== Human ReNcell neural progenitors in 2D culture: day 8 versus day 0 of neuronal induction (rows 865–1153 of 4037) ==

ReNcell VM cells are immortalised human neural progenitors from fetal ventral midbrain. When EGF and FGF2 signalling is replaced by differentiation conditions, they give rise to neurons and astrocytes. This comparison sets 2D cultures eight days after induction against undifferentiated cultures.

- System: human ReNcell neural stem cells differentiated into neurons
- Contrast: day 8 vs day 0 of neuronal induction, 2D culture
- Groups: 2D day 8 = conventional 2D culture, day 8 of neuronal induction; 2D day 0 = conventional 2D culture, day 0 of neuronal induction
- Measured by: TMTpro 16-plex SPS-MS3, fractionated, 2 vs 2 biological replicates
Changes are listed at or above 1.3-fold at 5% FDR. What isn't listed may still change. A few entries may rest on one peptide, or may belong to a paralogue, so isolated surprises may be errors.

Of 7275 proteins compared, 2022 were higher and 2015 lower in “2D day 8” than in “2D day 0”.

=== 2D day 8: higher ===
- TMT1A, Thiol S-methyltransferase TMT1A [Q9H8H3]  2.6-fold
- TENM4, Teneurin-4 [Q6N022]  2.6-fold
- EPB41L5, Band 4.1-like protein 5 [Q9HCM4]  2.6-fold
- FGFR2, Fibroblast growth factor receptor 2 [P21802]  2.6-fold
- PDE3A, cGMP-inhibited 3',5'-cyclic phosphodiesterase 3A [Q14432]  2.6-fold
- GSTT1, Glutathione S-transferase theta-1 [P30711]  2.6-fold
- DBI, Acyl-CoA-binding protein [P07108]  2.6-fold
- CYRIA, CYFIP-related Rac1 interactor A [Q9H0Q0]  2.6-fold
- GNAI2, Guanine nucleotide-binding protein G(i) subunit alpha-2 [P04899]  2.6-fold
- PRXL2A, Peroxiredoxin-like 2A [Q9BRX8]  2.6-fold
- SORBS1, Sorbin and SH3 domain-containing protein 1 [Q9BX66]  2.6-fold
- PPP1R12B, Protein phosphatase 1 regulatory subunit 12B [O60237]  2.6-fold
- ITSN1, Intersectin-1 [Q15811]  2.6-fold
- GLB1, Beta-galactosidase [P16278]  2.6-fold
- AHCYL2, Adenosylhomocysteinase 3 [Q96HN2]  2.6-fold
- PLCB1, 1-phosphatidylinositol 4,5-bisphosphate phosphodiesterase beta-1 [Q9NQ66]  2.6-fold
- SPARC, SPARC [P09486]  2.6-fold
- NAGK, N-acetyl-D-glucosamine kinase [Q9UJ70]  2.6-fold
- RNF170, E3 ubiquitin-protein ligase RNF170 [Q96K19]  2.6-fold
- SLC67A1, Solute carrier family 67 member A1 [Q96BI1]  2.6-fold
- PDGFRB, Platelet-derived growth factor receptor beta [P09619]  2.6-fold
- MTM1, Myotubularin [Q13496]  2.6-fold
- TOM1L2, TOM1-like protein 2 [Q6ZVM7]  2.6-fold
- SCARB2, Lysosome membrane protein 2 [Q14108]  2.6-fold
- ENPP5, Ectonucleotide pyrophosphatase/phosphodiesterase family member 5 [Q9UJA9]  2.6-fold
- ZFYVE27, Protrudin [Q5T4F4]  2.6-fold
- EFNB1, Ephrin-B1 [P98172]  2.6-fold
- PRCP, Lysosomal Pro-X carboxypeptidase [P42785]  2.6-fold
- ANKRD45, Ankyrin repeat domain-containing protein 45 [Q5TZF3]  2.6-fold
- NMNAT3, Nicotinamide/nicotinic acid mononucleotide adenylyltransferase 3 [Q96T66]  2.6-fold
- EPHX1, Epoxide hydrolase 1 [P07099]  2.6-fold
- SSC5D, Soluble scavenger receptor cysteine-rich domain-containing protein SSC5D [A1L4H1]  2.6-fold
- HECTD4, Probable E3 ubiquitin-protein ligase HECTD4 [Q9Y4D8]  2.6-fold
- CRAT, Carnitine O-acetyltransferase [P43155]  2.6-fold
- HSPB1, Heat shock protein beta-1 [P04792]  2.6-fold
- ARVCF, Splicing regulator ARVCF [O00192]  2.5-fold
- HS6ST2, Heparan-sulfate 6-O-sulfotransferase 2 [Q96MM7]  2.5-fold
- SYNJ1, Synaptojanin-1 [O43426]  2.5-fold
- RRAGD, Ras-related GTP-binding protein D [Q9NQL2]  2.5-fold
- YES1, Tyrosine-protein kinase Yes [P07947]  2.5-fold
- TMEM205, Transmembrane protein 205 [Q6UW68]  2.5-fold
- HEATR5A, HEAT repeat-containing protein 5A [Q86XA9]  2.5-fold
- SLC44A1, Choline transporter-like protein 1 [Q8WWI5]  2.5-fold
- ERBB2, Receptor tyrosine-protein kinase erbB-2 [P04626]  2.5-fold
- MOSPD2, Motile sperm domain-containing protein 2 [Q8NHP6]  2.5-fold
- PLGRKT, Plasminogen receptor (KT) [Q9HBL7]  2.5-fold
- ARSD, Arylsulfatase D [P51689]  2.5-fold
- PECR, Peroxisomal trans-2-enoyl-CoA reductase [Q9BY49]  2.5-fold
- PIK3CG, Phosphatidylinositol 4,5-bisphosphate 3-kinase catalytic subunit gamma isoform [P48736]  2.5-fold
- PEX12, Peroxisome assembly protein 12 [O00623]  2.5-fold
- GNG10, Guanine nucleotide-binding protein G(I)/G(S)/G(O) subunit gamma-10 [P50151]  2.5-fold
- FERRY3, Ferry endosomal RAB5 effector complex subunit 3 [Q9NQ89]  2.5-fold
- DPYSL2, Dihydropyrimidinase-related protein 2 [Q16555]  2.5-fold
- KIF1A, Kinesin-like protein KIF1A [Q12756]  2.5-fold
- RAB5B, Ras-related protein Rab-5B [P61020]  2.5-fold
- DLG5, Disks large homolog 5 [Q8TDM6]  2.5-fold
- TPM1, Tropomyosin alpha-1 chain [P09493]  2.5-fold
- FBXW9, F-box/WD repeat-containing protein 9 [Q5XUX1]  2.5-fold
- GNB1, Guanine nucleotide-binding protein G(I)/G(S)/G(T) subunit beta-1 [P62873]  2.5-fold
- TAGLN3, Transgelin-3 [Q9UI15]  2.5-fold
- IRF9, Interferon regulatory factor 9 [Q00978]  2.5-fold
- TMEM231, Transmembrane protein 231 [Q9H6L2]  2.5-fold
- ACVR2B, Activin receptor type-2B [Q13705]  2.5-fold
- INPP4A, Inositol polyphosphate-4-phosphatase type I A [Q96PE3]  2.5-fold
- STON2, Stonin-2 [Q8WXE9]  2.5-fold
- HDGFL3, Hepatoma-derived growth factor-related protein 3 [Q9Y3E1]  2.5-fold
- ID4, DNA-binding protein inhibitor ID-4 [P47928]  2.5-fold
- IMPA1, Inositol monophosphatase 1 [P29218]  2.5-fold
- BBS1, BBSome complex member BBS1 [Q8NFJ9]  2.5-fold
- GSTM4, Glutathione S-transferase Mu 4 [Q03013]  2.5-fold
- ABHD6, Monoacylglycerol lipase ABHD6 [Q9BV23]  2.5-fold
- PNPLA8, Calcium-independent phospholipase A2-gamma [Q9NP80]  2.5-fold
- FCSK, L-fucose kinase [Q8N0W3]  2.5-fold
- BCHE, Cholinesterase [P06276]  2.5-fold
- ACVR2A, Activin receptor type-2A [P27037]  2.5-fold
- DBT, Lipoamide acyltransferase component of branched-chain alpha-keto acid dehydrogenase complex, mitochondrial [P11182]  2.4-fold
- ENTPD5, Nucleoside diphosphate phosphatase ENTPD5 [O75356]  2.4-fold
- CNRIP1, CB1 cannabinoid receptor-interacting protein 1 [Q96F85]  2.4-fold
- GYG2, Glycogenin-2 [O15488]  2.4-fold
- CES2, Cocaine esterase [O00748]  2.4-fold
- GSN, Gelsolin [P06396]  2.4-fold
- POMGNT2, Protein O-linked-mannose beta-1,4-N-acetylglucosaminyltransferase 2 [Q8NAT1]  2.4-fold
- ASL, Argininosuccinate lyase [P04424]  2.4-fold
- MMP15, Matrix metalloproteinase-15 [P51511]  2.4-fold
- GSDME, Gasdermin-E [O60443]  2.4-fold
- ARL8A, ADP-ribosylation factor-like protein 8A [Q96BM9]  2.4-fold
- GAA, Lysosomal alpha-glucosidase [P10253]  2.4-fold
- TGM2, Protein-glutamine gamma-glutamyltransferase 2 [P21980]  2.4-fold
- MIGA1, Mitoguardin 1 [Q8NAN2]  2.4-fold
- GSTT2B, Glutathione S-transferase theta-2B [P0CG30]  2.4-fold
- ACBD5, Acyl-CoA-binding domain-containing protein 5 [Q5T8D3]  2.4-fold
- CPS1, Carbamoyl-phosphate synthase [ammonia], mitochondrial [P31327]  2.4-fold
- CYB5R1, NADH-cytochrome b5 reductase 1 [Q9UHQ9]  2.4-fold
- BBS4, BBSome complex member BBS4 [Q96RK4]  2.4-fold
- DPYS, Dihydropyrimidinase [Q14117]  2.4-fold
- FAT3, Protocadherin Fat 3 [Q8TDW7]  2.4-fold
- DGLUCY, D-glutamate cyclase, mitochondrial [Q7Z3D6]  2.4-fold
- LBH, Protein LBH [Q53QV2]  2.4-fold
- ABCA1, Phospholipid-transporting ATPase ABCA1 [O95477]  2.4-fold
- PAK3, Serine/threonine-protein kinase PAK 3 [O75914]  2.4-fold
- FLNC, Filamin-C [Q14315]  2.4-fold
- OPLAH, 5-oxoprolinase [O14841]  2.4-fold
- H6PD, GDH/6PGL endoplasmic bifunctional protein [O95479]  2.4-fold
- MGST3, Glutathione S-transferase 3, mitochondrial [O14880]  2.4-fold
- MAN2B2, Epididymis-specific alpha-mannosidase [Q9Y2E5]  2.4-fold
- MELTF, Melanotransferrin [P08582]  2.4-fold
- HPCAL1, Hippocalcin-like protein 1 [P37235]  2.4-fold
- CLIP2, CAP-Gly domain-containing linker protein 2 [Q9UDT6]  2.4-fold
- SEPTIN11, Septin-11 [Q9NVA2]  2.4-fold
- RAB27B, Ras-related protein Rab-27B [O00194]  2.4-fold
- COQ10B, Coenzyme Q-binding protein COQ10 homolog B, mitochondrial [Q9H8M1]  2.4-fold
- ENTPD1, Ectonucleoside triphosphate diphosphohydrolase 1 [P49961]  2.4-fold
- DPY19L3, Protein C-mannosyl-transferase DPY19L3 [Q6ZPD9]  2.4-fold
- TBC1D17, TBC1 domain family member 17 [Q9HA65]  2.4-fold
- GHDC, GH3 domain-containing protein [Q8N2G8]  2.4-fold
- POMT2, Protein O-mannosyl-transferase 2 [Q9UKY4]  2.4-fold
- STK33, Serine/threonine-protein kinase 33 [Q9BYT3]  2.4-fold
- EPM2AIP1, EPM2A-interacting protein 1 [Q7L775]  2.4-fold
- SERGEF, Secretion-regulating guanine nucleotide exchange factor [Q9UGK8]  2.4-fold
- FAM186B, Protein FAM186B [Q8IYM0]  2.4-fold
- LIMCH1, LIM and calponin homology domains-containing protein 1 [Q9UPQ0]  2.4-fold
- VMAC, Vimentin-type intermediate filament-associated coiled-coil protein [Q2NL98]  2.4-fold
- PEX10, Peroxisome biogenesis factor 10 [O60683]  2.4-fold
- HACD3, Very-long-chain (3R)-3-hydroxyacyl-CoA dehydratase 3 [Q9P035]  2.4-fold
- GPR39, G-protein coupled receptor 39 [O43194]  2.4-fold
- MTHFR, Methylenetetrahydrofolate reductase (NADPH) [P42898]  2.4-fold
- FAM120C, Constitutive coactivator of PPAR-gamma-like protein 2 [Q9NX05]  2.4-fold
- MSMO1, Methylsterol monooxygenase 1 [Q15800]  2.4-fold
- ALDH9A1, 4-trimethylaminobutyraldehyde dehydrogenase [P49189]  2.4-fold
- CAB39L, Calcium-binding protein 39-like [Q9H9S4]  2.4-fold
- SRC, Proto-oncogene tyrosine-protein kinase Src [P12931]  2.4-fold
- PRKCE, Protein kinase C epsilon type [Q02156]  2.4-fold
- PIP5K1C, Phosphatidylinositol 4-phosphate 5-kinase type-1 gamma [O60331]  2.4-fold
- CPNE2, Copine-2 [Q96FN4]  2.3-fold
- DGUOK, Deoxyguanosine kinase, mitochondrial [Q16854]  2.3-fold
- GUK1, Guanylate kinase [Q16774]  2.3-fold
- RAB3D, Ras-related protein Rab-3D [O95716]  2.3-fold
- CLU, Clusterin [P10909]  2.3-fold
- USP30, Ubiquitin carboxyl-terminal hydrolase 30 [Q70CQ3]  2.3-fold
- ICAM1, Intercellular adhesion molecule 1 [P05362]  2.3-fold
- CHCHD6, MICOS complex subunit MIC25 [Q9BRQ6]  2.3-fold
- B3GLCT, Beta-1,3-glucosyltransferase [Q6Y288]  2.3-fold
- NRCAM, Neuronal cell adhesion molecule [Q92823]  2.3-fold
- BCKDHB, 2-oxoisovalerate dehydrogenase subunit beta, mitochondrial [P21953]  2.3-fold
- MYO6, Unconventional myosin-VI [Q9UM54]  2.3-fold

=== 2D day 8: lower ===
- RIOX2, Ribosomal oxygenase 2 [Q8IUF8]  2.3-fold
- RRP15, RRP15-like protein [Q9Y3B9]  2.3-fold
- CHEK2, Serine/threonine-protein kinase Chk2 [O96017]  2.3-fold
- GTPBP4, GTP-binding protein 4 [Q9BZE4]  2.3-fold
- NAAA, N-acylethanolamine-hydrolyzing acid amidase [Q02083]  2.3-fold
- FRG1, Protein FRG1 [Q14331]  2.3-fold
- UTP6, U3 small nucleolar RNA-associated protein 6 homolog [Q9NYH9]  2.3-fold
- CBX2, Chromobox protein homolog 2 [Q14781]  2.3-fold
- BMS1, Ribosome biogenesis protein BMS1 homolog [Q14692]  2.3-fold
- MRFAP1, MORF4 family-associated protein 1 [Q9Y605]  2.3-fold
- SLC26A2, Sulfate transporter [P50443]  2.3-fold
- ZFAND6, AN1-type zinc finger protein 6 [Q6FIF0]  2.3-fold
- RCL1, RNA 3'-terminal phosphate cyclase-like protein [Q9Y2P8]  2.3-fold
- RFFL, E3 ubiquitin-protein ligase rififylin [Q8WZ73]  2.3-fold
- CD46, Membrane cofactor protein [P15529]  2.3-fold
- DDX5, Probable ATP-dependent RNA helicase DDX5 [P17844]  2.3-fold
- IGFBP5, Insulin-like growth factor-binding protein 5 [P24593]  2.3-fold
- PIAS4, E3 SUMO-protein ligase PIAS4 [Q8N2W9]  2.3-fold
- UTP20, Small subunit processome component 20 homolog [O75691]  2.3-fold
- POLR1F, DNA-directed RNA polymerase I subunit RPA43 [Q3B726]  2.3-fold
- SIRT1, NAD-dependent protein deacetylase sirtuin-1 [Q96EB6]  2.3-fold
- QSER1, Glutamine and serine-rich protein 1 [Q2KHR3]  2.3-fold
- CWC25, Pre-mRNA-splicing factor CWC25 homolog [Q9NXE8]  2.3-fold
- PRKAR1A, cAMP-dependent protein kinase type I-alpha regulatory subunit [P10644]  2.3-fold
- NOL6, Nucleolar protein 6 [Q9H6R4]  2.3-fold
- EXOSC5, Exosome complex component RRP46 [Q9NQT4]  2.3-fold
- PES1, Pescadillo homolog [O00541]  2.3-fold
- POLR2H, DNA-directed RNA polymerases I, II, and III subunit RPABC3 [P52434]  2.3-fold
- DDX20, Probable ATP-dependent RNA helicase DDX20 [Q9UHI6]  2.3-fold
- NOSIP, Nitric oxide synthase-interacting protein [Q9Y314]  2.3-fold
- TMA16, Translation machinery-associated protein 16 [Q96EY4]  2.3-fold
- TARBP1, tRNA (guanosine(18)-2'-O)-methyltransferase TARBP1 [Q13395]  2.3-fold
- DHX37, Probable ATP-dependent RNA helicase DHX37 [Q8IY37]  2.3-fold
- FKBP14, Peptidyl-prolyl cis-trans isomerase FKBP14 [Q9NWM8]  2.3-fold
- C11orf98, Uncharacterized protein C11orf98 [E9PRG8]  2.3-fold
- ADAT2, tRNA-specific adenosine deaminase 2 [Q7Z6V5]  2.3-fold
- NOLC1, Nucleolar and coiled-body phosphoprotein 1 [Q14978]  2.3-fold
- UXT, Protein UXT [Q9UBK9]  2.3-fold
- YAE1, Protein YAE1 homolog [Q9NRH1]  2.3-fold
- TTC4, Tetratricopeptide repeat protein 4 [O95801]  2.3-fold
- IPO4, Importin-4 [Q8TEX9]  2.3-fold
- MYOM1, Myomesin-1 [P52179]  2.3-fold
- SSRP1, FACT complex subunit SSRP1 [Q08945]  2.3-fold
- NEFL, Neurofilament light polypeptide [P07196]  2.3-fold
- RPF1, Ribosome production factor 1 [Q9H9Y2]  2.3-fold
- DDX28, Probable ATP-dependent RNA helicase DDX28 [Q9NUL7]  2.3-fold
- DNAJC21, DnaJ homolog subfamily C member 21 [Q5F1R6]  2.3-fold
- CAMK4, Calcium/calmodulin-dependent protein kinase type IV [Q16566]  2.3-fold
- FAM32A, Protein FAM32A [Q9Y421]  2.3-fold
- DENND11, DENN domain-containing protein 11 [A4D1U4]  2.3-fold
- TCF4, Transcription factor 4 [P15884]  2.2-fold
- TRUB2, Pseudouridylate synthase TRUB2, mitochondrial [O95900]  2.2-fold
- FASTKD5, FAST kinase domain-containing protein 5, mitochondrial [Q7L8L6]  2.2-fold
- NOB1, RNA-binding protein NOB1 [Q9ULX3]  2.2-fold
- CLP1, Polyribonucleotide 5'-hydroxyl-kinase Clp1 [Q92989]  2.2-fold
- GPAT3, Glycerol-3-phosphate acyltransferase 3 [Q53EU6]  2.2-fold
- RRN3, RNA polymerase I-specific transcription initiation factor RRN3 [Q9NYV6]  2.2-fold
- GALNT7, N-acetylgalactosaminyltransferase 7 [Q86SF2]  2.2-fold
- HEATR1, HEAT repeat-containing protein 1 [Q9H583]  2.2-fold
- EBNA1BP2, Probable rRNA-processing protein EBP2 [Q99848]  2.2-fold
- TRIO, Triple functional domain protein [O75962]  2.2-fold
- CIAPIN1, Anamorsin [Q6FI81]  2.2-fold
- TXLNA, Alpha-taxilin [P40222]  2.2-fold
- LARP4, La-related protein 4 [Q71RC2]  2.2-fold
- ACTR8, Actin-related protein 8 [Q9H981]  2.2-fold
- MLLT11, Protein AF1q [Q13015]  2.2-fold
- PAK1IP1, p21-activated protein kinase-interacting protein 1 [Q9NWT1]  2.2-fold
- ITGA3, Integrin alpha-3 [P26006]  2.2-fold
- GTPBP10, GTP-binding protein 10 [A4D1E9]  2.2-fold
- ABRAXAS1, BRCA1-A complex subunit Abraxas 1 [Q6UWZ7]  2.2-fold
- NSD2, Histone-lysine N-methyltransferase NSD2 [O96028]  2.2-fold
- UTP11, Probable U3 small nucleolar RNA-associated protein 11 [Q9Y3A2]  2.2-fold
- TRDMT1, tRNA (cytosine(38)-C(5))-methyltransferase [O14717]  2.2-fold
- UTP3, Something about silencing protein 10 [Q9NQZ2]  2.2-fold
- RFC1, Replication factor C subunit 1 [P35251]  2.2-fold
- POLR1A, DNA-directed RNA polymerase I subunit RPA1 [O95602]  2.2-fold
- DDX24, ATP-dependent RNA helicase DDX24 [Q9GZR7]  2.2-fold
- EPHA2, Ephrin type-A receptor 2 [P29317]  2.2-fold
- DHPS, Deoxyhypusine synthase [P49366]  2.2-fold
- GEMIN5, Gem-associated protein 5 [Q8TEQ6]  2.2-fold
- SPRY1, Protein sprouty homolog 1 [O43609]  2.2-fold
- HNRNPAB, Heterogeneous nuclear ribonucleoprotein A/B [Q99729]  2.2-fold
- DDX55, ATP-dependent RNA helicase DDX55 [Q8NHQ9]  2.2-fold
- HEATR3, HEAT repeat-containing protein 3 [Q7Z4Q2]  2.2-fold
- NPM1, Nucleophosmin [P06748]  2.2-fold
- CAV1, Caveolin-1 [Q03135]  2.2-fold
- RPL7L1, Ribosomal protein uL30-like [Q6DKI1]  2.2-fold
- ZFAND5, AN1-type zinc finger protein 5 [O76080]  2.2-fold
- RSAD1, Radical S-adenosyl methionine domain-containing protein 1, mitochondrial [Q9HA92]  2.2-fold
- TXNDC9, Thioredoxin domain-containing protein 9 [O14530]  2.2-fold
- USP36, Ubiquitin carboxyl-terminal hydrolase 36 [Q9P275]  2.2-fold
- DAXX, Death domain-associated protein 6 [Q9UER7]  2.2-fold
- ING5, Inhibitor of growth protein 5 [Q8WYH8]  2.2-fold
- POLR3C, DNA-directed RNA polymerase III subunit RPC3 [Q9BUI4]  2.2-fold
- UBE2E1, Ubiquitin-conjugating enzyme E2 E1 [P51965]  2.2-fold
- PSMG1, Proteasome assembly chaperone 1 [O95456]  2.2-fold
- NFIC, Nuclear factor 1 C-type [P08651]  2.2-fold
- CDC40, Pre-mRNA-processing factor 17 [O60508]  2.2-fold
- NACA, Nascent polypeptide-associated complex subunit alpha [Q13765]  2.2-fold
- YRDC, Threonylcarbamoyl-AMP synthase [Q86U90]  2.2-fold
- MAP3K1, Mitogen-activated protein kinase kinase kinase 1 [Q13233]  2.2-fold
- POLR3D, DNA-directed RNA polymerase III subunit RPC4 [P05423]  2.2-fold
- XRN2, 5'-3' exoribonuclease 2 [Q9H0D6]  2.2-fold
- DDX52, Probable ATP-dependent RNA helicase DDX52 [Q9Y2R4]  2.2-fold
- VRK2, Serine/threonine-protein kinase VRK2 [Q86Y07]  2.2-fold
- RPIA, Ribose-5-phosphate isomerase [P49247]  2.2-fold
- PBX2, Pre-B-cell leukemia transcription factor 2 [P40425]  2.2-fold
- SLC39A14, Metal cation symporter ZIP14 [Q15043]  2.2-fold
- TDP1, Tyrosyl-DNA phosphodiesterase 1 [Q9NUW8]  2.2-fold
- RRP12, RRP12-like protein [Q5JTH9]  2.2-fold
- G3BP1, Ras GTPase-activating protein-binding protein 1 [Q13283]  2.2-fold
- POLR2E, DNA-directed RNA polymerases I, II, and III subunit RPABC1 [P19388]  2.2-fold
- ORC1, Origin recognition complex subunit 1 [Q13415]  2.2-fold
- UNG, Uracil-DNA glycosylase [P13051]  2.2-fold
- ATRIP, ATR-interacting protein [Q8WXE1]  2.2-fold
- IMP4, U3 small nucleolar ribonucleoprotein protein IMP4 [Q96G21]  2.2-fold
- NAT10, RNA cytidine acetyltransferase [Q9H0A0]  2.2-fold
- MED7, Mediator of RNA polymerase II transcription subunit 7 [O43513]  2.2-fold
- NDUFAF3, NADH dehydrogenase [ubiquinone] 1 alpha subcomplex assembly factor 3 [Q9BU61]  2.1-fold
- COL11A1, Collagen alpha-1(XI) chain [P12107]  2.1-fold
- SLC19A1, Reduced folate transporter [P41440]  2.1-fold
- ATR, Serine/threonine-protein kinase ATR [Q13535]  2.1-fold
- MLH1, DNA mismatch repair protein Mlh1 [P40692]  2.1-fold
- PALM2AKAP2, PALM2-AKAP2 fusion protein [Q9Y2D5]  2.1-fold
- TEX30, Testis-expressed protein 30 [Q5JUR7]  2.1-fold
- MTFR1, Mitochondrial fission regulator 1 [Q15390]  2.1-fold
- PUS1, Pseudouridylate synthase 1 homolog [Q9Y606]  2.1-fold
- ISG20L2, Interferon-stimulated 20 kDa exonuclease-like 2 [Q9H9L3]  2.1-fold
- LDLR, Low-density lipoprotein receptor [P01130]  2.1-fold
- NOL10, Nucleolar protein 10 [Q9BSC4]  2.1-fold
- PDCL3, Phosducin-like protein 3 [Q9H2J4]  2.1-fold
- C1orf174, UPF0688 protein C1orf174 [Q8IYL3]  2.1-fold
- NAF1, H/ACA ribonucleoprotein complex non-core subunit NAF1 [Q96HR8]  2.1-fold
- FOSL1, Fos-related antigen 1 [P15407]  2.1-fold
- NEPRO, Nucleolus and neural progenitor protein [Q6NW34]  2.1-fold
- SYF2, Pre-mRNA-splicing factor SYF2 [O95926]  2.1-fold
- RNGTT, mRNA-capping enzyme [O60942]  2.1-fold
- KRR1, KRR1 small subunit processome component homolog [Q13601]  2.1-fold
- CDK7, Cyclin-dependent kinase 7 [P50613]  2.1-fold
- RBFOX2, RNA binding protein fox-1 homolog 2 [O43251]  2.1-fold
- EEF2K, Eukaryotic elongation factor 2 kinase [O00418]  2.1-fold
- CSDE1, Cold shock domain-containing protein E1 [O75534]  2.1-fold
- LUZP1, Leucine zipper protein 1 [Q86V48]  2.1-fold
- GNL3, Guanine nucleotide-binding protein-like 3 [Q9BVP2]  2.1-fold